RHTO_02546, Aldo-keto reductase in Rhodotorula toruloides

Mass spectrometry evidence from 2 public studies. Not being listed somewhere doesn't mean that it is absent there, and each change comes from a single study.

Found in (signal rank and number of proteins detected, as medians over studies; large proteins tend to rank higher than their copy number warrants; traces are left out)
- cultured cells  #1500 of 3100 (1 study)

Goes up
- Rhodotorula toruloides CBS 14 cells grown in batch bioreactor cultures under nitrogen limitation | xylose vs glucose as sole carbon source | 8.8× (n=3)

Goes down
- Rhodotorula toruloides cells grown on xylose in batch bioreactors | 120 h stationary phase vs 48 h exponential phase | 1.8× (n=3)
- Rhodotorula toruloides cells grown on xylose in batch bioreactors | 168 h late stationary phase vs 48 h exponential phase | 2× (n=3)